# MSI2, Musashi RNA binding protein 2 in Sus scrofa

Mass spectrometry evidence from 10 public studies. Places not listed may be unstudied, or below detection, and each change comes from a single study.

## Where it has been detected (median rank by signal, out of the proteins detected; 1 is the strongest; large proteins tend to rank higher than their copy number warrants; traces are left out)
- pancreatic ductal organoids — rank 1600 of 8300 (1 study)
- longissimus dorsi muscle — rank 1600 of 5100 (1 study)
- pituitary gland — rank 1800 of 6400 (1 study)
- skeletal muscle — rank 1500 of 3000 (1 study)
- anterior pituitary cells — rank 2200 of 6400 (1 study)
- granulosa cells — rank 1800 of 3100 (1 study)
- pancreas — rank 2700 of 6500 (2 studies, 1800 to 3600)
- liver — rank 3400 of 5600 (1 study)
- lung — rank 3600 of 6100 (1 study)

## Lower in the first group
- 6 months vs 0 months old, small-body Lijiang pigs — longissimus dorsi muscle of small-body Lijiang pigs — 1.6× (n=3)